Proteome of Escherichia coli clinical isolate MS14385 after 2 h in RPMI 1640 medium (1 to 469 of 1878)

E. coli MS14385 is one of five clinical isolates in a reference collection of sepsis pathogens. It was grown overnight in lysogeny broth and then incubated with shaking in RPMI 1640 medium for 2 h at 37 °C. Proteins from the washed cells were quantified by SWATH mass spectrometry against a strain-specific sequence database.

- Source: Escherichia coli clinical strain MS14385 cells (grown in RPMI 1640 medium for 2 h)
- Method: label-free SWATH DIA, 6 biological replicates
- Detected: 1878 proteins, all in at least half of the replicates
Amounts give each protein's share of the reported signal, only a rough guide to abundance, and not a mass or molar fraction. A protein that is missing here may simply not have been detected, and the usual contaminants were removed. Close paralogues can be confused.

Rank,Gene,Name,Share (%)
1,tufB,Elongation factor Tu 2,4.3
2,pflB,Formate acetyltransferase 1,2.9
3,groEL,Chaperonin GroEL,2.6
4,dps,DNA protection during starvation protein,1.9
5,dnaK,Chaperone protein DnaK,1.5
6,gapA,Glyceraldehyde-3-phosphate dehydrogenase A,1.1
7,groES,Co-chaperonin GroES,1.1
8,pgk,Phosphoglycerate kinase,1
9,fusA,Elongation factor G,1
10,clpB,Chaperone protein ClpB,0.92
11,aceE,Pyruvate dehydrogenase E1 component,0.87
12,gadA,Glutamate decarboxylase alpha,0.82
13,eno,Enolase,0.76
14,hupA,DNA-binding protein HU-alpha,0.76
15,aspA,Aspartate ammonia-lyase,0.74
16,grcA,Autonomous glycyl radical cofactor,0.72
17,aceF,Dihydrolipoyllysine-residue acetyltransferase component of pyruvate dehydrogenase complex,0.71
18,adhE,Bifunctional aldehyde-alcohol dehydrogenase AdhE,0.67
19,glyA,Serine hydroxymethyltransferase,0.66
20,hns,DNA-binding protein H-NS,0.66
21,fbaA,Fructose-bisphosphate aldolase class 2,0.63
22,rplF,Large ribosomal subunit protein uL6,0.6
23,glpK,Glycerol kinase,0.6
24,rpoC,DNA-directed RNA polymerase subunit beta',0.57
25,tnaA,Tryptophanase,0.57
26,tsf,Elongation factor Ts,0.57
27,ahpC,Alkyl hydroperoxide reductase C,0.54
28,mdh,Malate dehydrogenase,0.53
29,fbaB,Fructose-bisphosphate aldolase class 1,0.53
30,tig,Trigger factor,0.53
31,katG,Catalase-peroxidase,0.52
32,crr,PTS system glucose-specific EIIA component,0.52
33,lpdA,Dihydrolipoyl dehydrogenase,0.51
34,rpoB,DNA-directed RNA polymerase subunit beta,0.51
35,rplB,Large ribosomal subunit protein uL2,0.5
36,rplL,Large ribosomal subunit protein bL12,0.5
37,rplE,Large ribosomal subunit protein uL5,0.5
38,sodB,Superoxide dismutase [Fe],0.48
39,atpD,ATP synthase subunit beta,0.46
40,htpG,Chaperone protein HtpG,0.46
41,rpsH,Small ribosomal subunit protein uS8,0.45
42,atpA,ATP synthase subunit alpha,0.44
43,pta,Phosphate acetyltransferase,0.44
44,rplQ,Large ribosomal subunit protein bL17,0.42
45,rplO,Large ribosomal subunit protein uL15,0.4
46,glpQ,"Glycerophosphodiester phosphodiesterase, periplasmic",0.4
47,rpsA,Small ribosomal subunit protein bS1,0.39
48,rplC,Large ribosomal subunit protein uL3,0.39
49,rplD,Large ribosomal subunit protein uL4,0.39
50,acnA,Aconitate hydratase A,0.39
51,purA,Adenylosuccinate synthetase,0.39
52,cysK,Cysteine synthase A,0.38
53,sucB,Dihydrolipoyllysine-residue succinyltransferase component of 2-oxoglutarate dehydrogenase complex,0.38
54,rpsD,Small ribosomal subunit protein uS4,0.38
55,wrbA,NAD(P)H dehydrogenase (quinone),0.38
56,rpsC,Small ribosomal subunit protein uS3,0.37
57,osmY,Osmotically-inducible protein Y,0.37
58,deoB,Phosphopentomutase,0.35
59,hyaB,Hydrogenase-1 large chain,0.35
60,fabB,3-oxoacyl-[acyl-carrier-protein] synthase 1,0.35
61,sucC,Succinate--CoA ligase [ADP-forming] subunit beta,0.35
62,rpsG,Small ribosomal subunit protein uS7,0.35
63,pykF,Pyruvate kinase I,0.34
64,rpoA,DNA-directed RNA polymerase subunit alpha,0.34
65,ycaC,Probable hydrolase YcaC,0.33
66,pykA,Pyruvate kinase II,0.33
67,rplA,Large ribosomal subunit protein uL1,0.33
68,icd,Isocitrate dehydrogenase [NADP],0.33
69,acnB,Aconitate hydratase B,0.32
70,ompA,Outer membrane protein A,0.32
71,rpsE,Small ribosomal subunit protein uS5,0.32
72,deoD,Purine nucleoside phosphorylase DeoD-type,0.32
73,rplX,Large ribosomal subunit protein uL24,0.32
74,ppsA,Phosphoenolpyruvate synthase,0.31
75,rplR,Large ribosomal subunit protein uL18,0.31
76,ptsI,Phosphoenolpyruvate-protein phosphotransferase,0.31
77,prs,Ribose-phosphate pyrophosphokinase,0.3
78,rplI,Large ribosomal subunit protein bL9,0.3
79,rpsJ,Small ribosomal subunit protein uS10,0.29
80,rplV,Large ribosomal subunit protein uL22,0.28
81,gpmA,"2,3-bisphosphoglycerate-dependent phosphoglycerate mutase",0.28
82,rpsT,Small ribosomal subunit protein bS20,0.28
83,ppa,Inorganic pyrophosphatase,0.28
84,gltA,Citrate synthase,0.26
85,talB,Transaldolase B,0.26
86,pnp,Polyribonucleotide nucleotidyltransferase,0.26
87,yjbJ,UPF0337 protein YjbJ,0.25
88,rpsS,Small ribosomal subunit protein uS19,0.25
89,ihfA,Integration host factor subunit alpha,0.25
90,hchA,Protein/nucleic acid deglycase 1,0.25
91,fabI,Enoyl-[acyl-carrier-protein] reductase [NADH] FabI,0.25
92,rpsB,Small ribosomal subunit protein uS2,0.25
93,rpsL,Small ribosomal subunit protein uS12,0.24
94,ansB,L-asparaginase 2,0.24
95,rpsR,Small ribosomal subunit protein bS18,0.24
96,grxB,Glutaredoxin 2,0.24
97,ygiW,Protein YgiW,0.23
98,talA,Transaldolase A,0.23
99,rplK,Large ribosomal subunit protein uL11,0.23
100,tpiA,Triosephosphate isomerase,0.22
101,tktA,Transketolase 1,0.22
102,adk,Adenylate kinase,0.22
103,sucA,2-oxoglutarate dehydrogenase E1 component,0.22
104,sucD,Succinate--CoA ligase [ADP-forming] subunit alpha,0.21
105,trxA,Thioredoxin 1,0.21
106,lon,Lon protease,0.2
107,oppA,Periplasmic oligopeptide-binding protein OppA,0.2
108,poxB,Pyruvate dehydrogenase [ubiquinone],0.19
109,rpsP,Small ribosomal subunit protein bS16,0.19
110,rpmD,Large ribosomal subunit protein uL30,0.19
111,rpsI,Small ribosomal subunit protein uS9,0.19
112,rpsF,Small ribosomal subunit protein bS6,0.19
113,rho,Transcription termination factor Rho,0.19
114,acrA,Multidrug efflux pump subunit AcrA,0.19
115,alaS,Alanine--tRNA ligase,0.18
116,rpsU,Small ribosomal subunit protein bS21,0.18
117,pckA,Phosphoenolpyruvate carboxykinase (ATP),0.18
118,hdhA,7alpha-hydroxysteroid dehydrogenase,0.17
119,tktB,Transketolase 2,0.17
120,glnA,Glutamine synthetase,0.17
121,frdA,Fumarate reductase flavoprotein subunit,0.17
122,asnB,Asparagine synthetase B [glutamine-hydrolyzing],0.17
123,rplJ,Large ribosomal subunit protein uL10,0.17
124,glmS,Glutamine--fructose-6-phosphate aminotransferase [isomerizing],0.17
125,hslU,ATP-dependent protease ATPase subunit HslU,0.17
126,rpsM,Small ribosomal subunit protein uS13,0.17
127,sdhA,Succinate dehydrogenase flavoprotein subunit,0.17
128,rpsK,Small ribosomal subunit protein uS11,0.17
129,carB,Carbamoyl phosphate synthase large chain,0.17
130,gnd,"6-phosphogluconate dehydrogenase, decarboxylating",0.17
131,iaaA,Isoaspartyl peptidase,0.17
132,rbsB,Ribose import binding protein RbsB,0.17
133,rplU,Large ribosomal subunit protein bL21,0.16
134,pepD,Cytosol non-specific dipeptidase,0.16
135,ridA,2-iminobutanoate/2-iminopropanoate deaminase,0.16
136,hupB,DNA-binding protein HU-beta,0.16
137,gadC,Glutamate/gamma-aminobutyrate antiporter,0.16
138,rplM,Large ribosomal subunit protein uL13,0.16
139,rplY,Large ribosomal subunit protein bL25,0.16
140,osmC,Peroxiredoxin OsmC,0.15
141,serS,Serine--tRNA ligase,0.15
142,narG,Respiratory nitrate reductase 1 alpha chain,0.15
143,purL,Phosphoribosylformylglycinamidine synthase,0.15
144,pgi,Glucose-6-phosphate isomerase,0.15
145,lysU,"Lysine--tRNA ligase, heat inducible",0.15
146,asnA,Aspartate--ammonia ligase,0.15
147,ettA,Energy-dependent translational throttle protein EttA,0.15
148,ivy,Inhibitor of vertebrate lysozyme,0.15
149,aspC,Aspartate aminotransferase,0.14
150,luxS,S-ribosylhomocysteine lyase,0.14
151,uspF,Universal stress protein F,0.14
152,purH,Bifunctional purine biosynthesis protein PurH,0.14
153,ackA,Acetate kinase,0.14
154,rpiA,Ribose-5-phosphate isomerase A,0.14
155,manX,PTS system mannose-specific EIIAB component,0.14
156,yghA,Uncharacterized oxidoreductase YghA,0.14
157,ileS,Isoleucine--tRNA ligase,0.13
158,skp,Chaperone protein Skp,0.13
159,fkpA,FKBP-type peptidyl-prolyl cis-trans isomerase FkpA,0.13
160,aspS,Aspartate--tRNA ligase,0.13
161,hldD,ADP-L-glycero-D-manno-heptose-6-epimerase,0.13
162,mdtE,Multidrug resistance protein MdtE,0.13
163,degP,Periplasmic serine endoprotease DegP,0.13
164,proS,Proline--tRNA ligase,0.13
165,ydfZ,Putative selenoprotein YdfZ,0.13
166,agp,Glucose-1-phosphatase,0.13
167,hdeB,Acid stress chaperone HdeB,0.13
168,ftsZ,Cell division protein FtsZ,0.13
169,cydA,Cytochrome bd-I ubiquinol oxidase subunit 1,0.13
170,asnS,Asparagine--tRNA ligase,0.13
171,pepN,Aminopeptidase N,0.13
172,mglB,D-galactose/methyl-galactoside binding periplasmic protein MglB,0.12
173,kbp,Potassium binding protein Kbp,0.12
174,yqjD,Uncharacterized protein YqjD,0.12
175,osmE,Osmotically-inducible putative lipoprotein OsmE,0.12
176,rpsO,Small ribosomal subunit protein uS15,0.12
177,uspE,Universal stress protein E,0.12
178,minD,Septum site-determining protein MinD,0.12
179,tpx,Thiol peroxidase,0.12
180,ftsH,ATP-dependent zinc metalloprotease FtsH,0.12
181,rpmB,Large ribosomal subunit protein bL28,0.12
182,upp,Uracil phosphoribosyltransferase,0.12
183,rplS,Large ribosomal subunit protein bL19,0.12
184,bfr,Bacterioferritin,0.12
185,nuoC,NADH-quinone oxidoreductase subunit C/D,0.12
186,nuoG,NADH-quinone oxidoreductase subunit G,0.12
187,hdeA,Acid stress chaperone HdeA,0.12
188,ydgA,Protein YdgA,0.11
189,guaA,GMP synthase [glutamine-hydrolyzing],0.11
190,valS,Valine--tRNA ligase,0.11
191,pheT,Phenylalanine--tRNA ligase beta subunit,0.11
192,rplT,Large ribosomal subunit protein bL20,0.11
193,pfkA,ATP-dependent 6-phosphofructokinase isozyme 1,0.11
194,arcA,Aerobic respiration control protein ArcA,0.11
195,ptsH,Phosphocarrier protein HPr,0.11
196,kdsA,2-dehydro-3-deoxyphosphooctonate aldolase,0.11
197,guaB,Inosine-5'-monophosphate dehydrogenase,0.11
198,glyS,Glycine--tRNA ligase beta subunit,0.11
199,aldB,Aldehyde dehydrogenase B,0.1
200,dkgA,Methylglyoxal reductase DkgA,0.1
201,udp,Uridine phosphorylase,0.1
202,sseA,3-mercaptopyruvate sulfurtransferase,0.1
203,cspE,Cold shock-like protein CspE,0.1
204,sspA,Stringent starvation protein A,0.1
205,pyrG,CTP synthase,0.099
206,sdhB,Succinate dehydrogenase iron-sulfur subunit,0.098
207,aceA,Isocitrate lyase,0.097
208,leuS,Leucine--tRNA ligase,0.097
209,gyrA,DNA gyrase subunit A,0.097
210,asd,Aspartate-semialdehyde dehydrogenase,0.097
211,hemL,"Glutamate-1-semialdehyde 2,1-aminomutase",0.097
212,glpD,Aerobic glycerol-3-phosphate dehydrogenase,0.096
213,pgm,Phosphoglucomutase,0.096
214,gcvP,Glycine dehydrogenase (decarboxylating),0.096
215,uspA,Universal stress protein A,0.096
216,recA,Protein RecA,0.094
217,infB,Translation initiation factor IF-2,0.094
218,fabG,3-oxoacyl-[acyl-carrier-protein] reductase FabG,0.094
219,rplN,Large ribosomal subunit protein uL14,0.093
220,nusA,Transcription termination/antitermination protein NusA,0.093
221,pyrB,Aspartate carbamoyltransferase catalytic subunit,0.093
222,purC,Phosphoribosylaminoimidazole-succinocarboxamide synthase,0.093
223,glpA,Anaerobic glycerol-3-phosphate dehydrogenase subunit A,0.093
224,rne,Ribonuclease E,0.092
225,deoA,Thymidine phosphorylase,0.092
226,purT,Formate-dependent phosphoribosylglycinamide formyltransferase,0.091
227,accA,Acetyl-coenzyme A carboxylase carboxyl transferase subunit alpha,0.09
228,maeB,NADP-dependent malic enzyme,0.09
229,ilvC,Ketol-acid reductoisomerase (NADP(+)),0.089
230,mdtF,Multidrug resistance protein MdtF,0.089
231,dapD,"2,3,4,5-tetrahydropyridine-2,6-dicarboxylate N-succinyltransferase",0.089
232,ybhB,UPF0098 protein YbhB,0.087
233,pgl,6-phosphogluconolactonase,0.087
234,lysS,Lysine--tRNA ligase,0.087
235,yggE,Uncharacterized protein YggE,0.086
236,yajQ,Nucleotide-binding protein YajQ,0.086
237,nusG,Transcription termination/antitermination protein NusG,0.085
238,thrS,Threonine--tRNA ligase,0.084
239,sodC,Superoxide dismutase [Cu-Zn],0.084
240,ydgH,Protein YdgH,0.084
241,slp,Outer membrane protein Slp,0.083
242,accC,Biotin carboxylase,0.083
243,rpsQ,Small ribosomal subunit protein uS17,0.083
244,rplP,Large ribosomal subunit protein uL16,0.083
245,glnH,Glutamine-binding periplasmic protein,0.082
246,rnr,Ribonuclease R,0.082
247,hldE,Bifunctional protein HldE,0.082
248,mreB,Cell shape-determining protein MreB,0.082
249,ygfZ,tRNA-modifying protein YgfZ,0.081
250,yfbU,UPF0304 protein YfbU,0.081
251,metG,Methionine--tRNA ligase,0.081
252,elaB,Protein ElaB,0.08
253,hflK,Modulator of FtsH protease HflK,0.08
254,acrB,Multidrug efflux pump subunit AcrB,0.08
255,bcp,Peroxiredoxin Bcp,0.079
256,gcvT,Aminomethyltransferase,0.079
257,pfkB,ATP-dependent 6-phosphofructokinase isozyme 2,0.079
258,rpe,Ribulose-phosphate 3-epimerase,0.079
259,slyB,Outer membrane lipoprotein SlyB,0.078
260,rraA,Regulator of ribonuclease activity A,0.078
261,rpoD,RNA polymerase sigma factor RpoD,0.078
262,carA,Carbamoyl phosphate synthase small chain,0.077
263,prlC,Oligopeptidase A,0.077
264,purD,Phosphoribosylamine--glycine ligase,0.077
265,nuoF,NADH-quinone oxidoreductase subunit F,0.076
266,ppc,Phosphoenolpyruvate carboxylase,0.076
267,P32132,ribosome-dependent GTPase TypA,0.076
268,slyD,FKBP-type peptidyl-prolyl cis-trans isomerase SlyD,0.075
269,cspC,Cold shock-like protein CspC,0.075
270,yccJ,Uncharacterized protein YccJ,0.074
271,ppiB,Peptidyl-prolyl cis-trans isomerase B,0.074
272,sufC,Probable ATP-dependent transporter SufC,0.073
273,pyrI,Aspartate carbamoyltransferase regulatory chain,0.073
274,ppiD,Periplasmic chaperone PpiD,0.073
275,hinT,Purine nucleoside phosphoramidase,0.073
276,grxC,Glutaredoxin 3,0.073
277,yeaD,Putative glucose-6-phosphate 1-epimerase,0.072
278,rpmG,Large ribosomal subunit protein bL33,0.072
279,purB,Adenylosuccinate lyase,0.072
280,gyrB,DNA gyrase subunit B,0.072
281,secA,Protein translocase subunit SecA,0.071
282,yqhD,NADPH-dependent aldehyde reductase YqhD,0.071
283,acuI,Probable acrylyl-CoA reductase AcuI,0.071
284,putA,Bifunctional protein PutA,0.071
285,gcvH,Glycine cleavage system H protein,0.071
286,glcB,Malate synthase G,0.071
287,polA,DNA polymerase I,0.07
288,dacC,D-alanyl-D-alanine carboxypeptidase DacC,0.07
289,bamA,Outer membrane protein assembly factor BamA,0.07
290,dapA,4-hydroxy-tetrahydrodipicolinate synthase,0.07
291,yeaG,Serine/threonine kinase YeaG,0.07
292,ybjP,Uncharacterized lipoprotein YbjP,0.069
293,rpmC,Large ribosomal subunit protein uL29,0.069
294,ompR,DNA-binding dual transcriptional regulator OmpR,0.068
295,aidB,Putative acyl-CoA dehydrogenase AidB,0.068
296,accD,Acetyl-coenzyme A carboxylase carboxyl transferase subunit beta,0.068
297,ydfG,NADP-dependent 3-hydroxy acid dehydrogenase YdfG,0.067
298,modA,Molybdate-binding protein ModA,0.067
299,tolB,Tol-Pal system protein TolB,0.067
300,pepB,Peptidase B,0.067
301,glnS,Glutamine--tRNA ligase,0.066
302,infC,Translation initiation factor IF-3,0.066
303,serC,Phosphoserine aminotransferase,0.066
304,pheS,Phenylalanine--tRNA ligase alpha subunit,0.066
305,pepQ,Xaa-Pro dipeptidase,0.066
306,zwf,Glucose-6-phosphate 1-dehydrogenase,0.066
307,kbl,2-amino-3-ketobutyrate coenzyme A ligase,0.065
308,yaeH,UPF0325 protein YaeH,0.065
309,artI,Putative ABC transporter arginine-binding protein 2,0.065
310,panC,Pantothenate synthetase,0.064
311,ispG,4-hydroxy-3-methylbut-2-en-1-yl diphosphate synthase (flavodoxin),0.064
312,ribE,"6,7-dimethyl-8-ribityllumazine synthase",0.064
313,sthA,Soluble pyridine nucleotide transhydrogenase,0.064
314,ilvD,Dihydroxy-acid dehydratase,0.064
315,gltX,Glutamate--tRNA ligase,0.063
316,trpS,Tryptophan--tRNA ligase,0.063
317,galU,UTP--glucose-1-phosphate uridylyltransferase,0.063
318,ychF,Ribosome-binding ATPase YchF,0.063
319,malE,Maltose/maltodextrin-binding periplasmic protein,0.063
320,ybiB,Uncharacterized protein YbiB,0.063
321,frdB,Fumarate reductase iron-sulfur subunit,0.062
322,qorA,Quinone oxidoreductase 1,0.061
323,speA,Biosynthetic arginine decarboxylase,0.061
324,clpX,ATP-dependent Clp protease ATP-binding subunit ClpX,0.061
325,rpsN,Small ribosomal subunit protein uS14,0.061
326,hflC,Modulator of FtsH protease HflC,0.06
327,uspG,Universal stress protein UP12,0.06
328,pmbA,Metalloprotease PmbA,0.06
329,rpmF,Large ribosomal subunit protein bL32,0.06
330,trpA,Tryptophan synthase alpha chain,0.059
331,deoC,Deoxyribose-phosphate aldolase,0.059
332,dsbA,Thiol:disulfide interchange protein DsbA,0.059
333,dacA,D-alanyl-D-alanine carboxypeptidase DacA,0.059
334,add,Adenosine deaminase,0.059
335,maoP,Macrodomain Ori protein,0.059
336,stpA,DNA-binding protein StpA,0.059
337,mlaC,Intermembrane phospholipid transport system binding protein MlaC,0.059
338,fabF,3-oxoacyl-[acyl-carrier-protein] synthase 2,0.059
339,grpE,Protein GrpE,0.058
340,rpoZ,DNA-directed RNA polymerase subunit omega,0.058
341,gpmI,"2,3-bisphosphoglycerate-independent phosphoglycerate mutase",0.058
342,purF,Amidophosphoribosyltransferase,0.057
343,gabD,Succinate-semialdehyde dehydrogenase [NADP(+)] GabD,0.056
344,fbp,"Fructose-1,6-bisphosphatase class 1",0.056
345,crp,DNA-binding transcriptional dual regulator CRP,0.056
346,frr,Ribosome-recycling factor,0.056
347,bamC,Outer membrane protein assembly factor BamC,0.056
348,metQ,D-methionine-binding lipoprotein MetQ,0.056
349,metK,S-adenosylmethionine synthase,0.056
350,dcrB,Inner membrane lipoprotein DcrB,0.056
351,ycjY,Uncharacterized protein YcjY,0.055
352,trxB,Thioredoxin reductase,0.055
353,copA,Copper-exporting P-type ATPase,0.055
354,fklB,FKBP-type 22 kDa peptidyl-prolyl cis-trans isomerase,0.054
355,pstS,Phosphate-binding protein PstS,0.054
356,atpF,ATP synthase subunit b,0.054
357,pepA,Cytosol aminopeptidase,0.054
358,trhP,tRNA hydroxylation protein P,0.054
359,ydeN,Uncharacterized sulfatase YdeN,0.054
360,ynhG,"Probable L,D-transpeptidase YnhG",0.053
361,degQ,Periplasmic pH-dependent serine endoprotease DegQ,0.053
362,clpP,ATP-dependent Clp protease proteolytic subunit,0.053
363,galM,Aldose 1-epimerase,0.052
364,pyrH,Uridylate kinase,0.052
365,uxuA,Mannonate dehydratase,0.052
366,topA,DNA topoisomerase 1,0.052
367,curA,NADPH-dependent curcumin reductase,0.052
368,narH,Respiratory nitrate reductase 1 beta chain,0.051
369,nrdA,Ribonucleoside-diphosphate reductase 1 subunit alpha,0.051
370,gltB,Glutamate synthase [NADPH] large chain,0.051
371,ydbK,Probable pyruvate-flavodoxin oxidoreductase,0.051
372,nadE,NH(3)-dependent NAD(+) synthetase,0.051
373,tdh,L-threonine 3-dehydrogenase,0.05
374,gmhA,Phosphoheptose isomerase,0.05
375,argH,Argininosuccinate lyase,0.05
376,katE,Catalase HPII,0.05
377,fdoG,Formate dehydrogenase-O major subunit,0.05
378,selD,"Selenide, water dikinase",0.05
379,acpP,Acyl carrier protein,0.05
380,cbpA,Curved DNA-binding protein,0.049
381,malP,Maltodextrin phosphorylase,0.049
382,iscS,Cysteine desulfurase IscS,0.049
383,potD,Spermidine/putrescine-binding periplasmic protein,0.049
384,gldA,Glycerol dehydrogenase,0.049
385,cysQ,"3'(2'),5'-bisphosphate nucleotidase CysQ",0.049
386,glmU,Bifunctional protein GlmU,0.049
387,garR,2-hydroxy-3-oxopropionate reductase,0.049
388,yeeZ,Protein YeeZ,0.049
389,hyaA,Hydrogenase-1 small chain,0.049
390,glgA,Glycogen synthase,0.049
391,ppnN,Pyrimidine/purine nucleotide 5'-monophosphate nucleosidase,0.049
392,fabD,Malonyl CoA-acyl carrier protein transacylase,0.049
393,iadA,Isoaspartyl dipeptidase,0.048
394,ybeL,Uncharacterized protein YbeL,0.048
395,dmsA,Dimethyl sulfoxide reductase DmsA,0.048
396,yjbR,Uncharacterized protein YjbR,0.048
397,hybC,Hydrogenase-2 large chain,0.048
398,ffh,Signal recognition particle protein,0.048
399,nagB,Glucosamine-6-phosphate deaminase,0.047
400,argS,Arginine--tRNA ligase,0.047
401,lrp,Leucine-responsive regulatory protein,0.047
402,rfbA,Glucose-1-phosphate thymidylyltransferase 1,0.047
403,glsA1,Glutaminase 1,0.047
404,hemX,Protein HemX,0.047
405,yebC,Probable transcriptional regulatory protein YebC,0.047
406,serA,D-3-phosphoglycerate dehydrogenase,0.047
407,gabT,4-aminobutyrate aminotransferase GabT,0.046
408,mfd,Transcription-repair-coupling factor,0.046
409,ygiN,Probable quinol monooxygenase YgiN,0.046
410,tyrS,Tyrosine--tRNA ligase,0.046
411,ybeZ,PhoH-like protein,0.046
412,speB,Agmatinase,0.046
413,mrp,Iron-sulfur cluster carrier protein,0.045
414,uxaC,Uronate isomerase,0.045
415,glpC,Anaerobic glycerol-3-phosphate dehydrogenase subunit C,0.045
416,fabH,Beta-ketoacyl-[acyl-carrier-protein] synthase III,0.045
417,def,Peptide deformylase,0.044
418,tmaR,Pole-localizer protein TmaR,0.044
419,preA,NAD-dependent dihydropyrimidine dehydrogenase subunit PreA,0.044
420,yciO,Uncharacterized protein YciO,0.044
421,cpdB,"2',3'-cyclic-nucleotide 2'-phosphodiesterase/3'-nucleotidase",0.043
422,clpA,ATP-dependent Clp protease ATP-binding subunit ClpA,0.043
423,tolC,Outer membrane protein TolC,0.043
424,rpmA,Large ribosomal subunit protein bL27,0.043
425,proA,Gamma-glutamyl phosphate reductase,0.043
426,eda,KHG/KDPG aldolase,0.043
427,pyrC,Dihydroorotase,0.043
428,mdoG,Glucans biosynthesis protein G,0.043
429,atpG,ATP synthase gamma chain,0.043
430,ghrB,Glyoxylate/hydroxypyruvate reductase B,0.043
431,ndk,Nucleoside diphosphate kinase,0.042
432,yegP,UPF0339 protein YegP,0.042
433,ahr,Aldehyde reductase Ahr,0.042
434,glpB,Anaerobic glycerol-3-phosphate dehydrogenase subunit B,0.042
435,ydcH,Uncharacterized protein YdcH,0.042
436,norV,Anaerobic nitric oxide reductase flavorubredoxin,0.041
437,atpH,ATP synthase subunit delta,0.041
438,pepT,Peptidase T,0.041
439,moaB,Molybdenum cofactor biosynthesis protein B,0.041
440,hisS,Histidine--tRNA ligase,0.041
441,ygeY,Uncharacterized protein YgeY,0.04
442,ompC,Outer membrane porin C,0.04
443,ptsG,PTS system glucose-specific EIICB component,0.04
444,tcyJ,L-cystine-binding protein TcyJ,0.04
445,rnb,Exoribonuclease 2,0.04
446,yajC,Sec translocon accessory complex subunit YajC,0.039
447,ahpF,Alkyl hydroperoxide reductase subunit F,0.039
448,yccU,Uncharacterized protein YccU,0.039
449,sodA,Superoxide dismutase [Mn],0.039
450,fabA,3-hydroxydecanoyl-[acyl-carrier-protein] dehydratase,0.038
451,ydjA,Putative NAD(P)H nitroreductase YdjA,0.038
452,yibN,Uncharacterized protein YibN,0.038
453,yciN,Protein YciN,0.038
454,ddlA,D-alanine--D-alanine ligase A,0.038
455,secB,Protein-export protein SecB,0.037
456,rhlB,ATP-dependent RNA helicase RhlB,0.037
457,bamD,Outer membrane protein assembly factor BamD,0.037
458,gstA,Glutathione S-transferase GstA,0.036
459,aceB,Malate synthase A,0.036
460,gshA,Glutamate--cysteine ligase,0.036
461,trpC,Tryptophan biosynthesis protein TrpCF,0.036
462,preT,NAD-dependent dihydropyrimidine dehydrogenase subunit PreT,0.036
463,pyrD,Dihydroorotate dehydrogenase (quinone),0.036
464,dppA,Dipeptide-binding protein,0.036
465,zapB,Cell division protein ZapB,0.036
466,gltI,Glutamate/aspartate import solute-binding protein,0.035
467,surA,Chaperone SurA,0.035
468,srmB,ATP-dependent RNA helicase SrmB,0.035
469,gshB,Glutathione synthetase,0.035

The most abundant proteins are the housekeeping set expected of E. coli: EF-Tu, pyruvate formate-lyase, GroEL/GroES, DnaK, glycolytic enzymes and the pyruvate dehydrogenase complex. The oxidative-stress enzymes catalase-peroxidase KatG, alkyl hydroperoxide reductase AhpC and iron superoxide dismutase SodB also rank among the top fifty.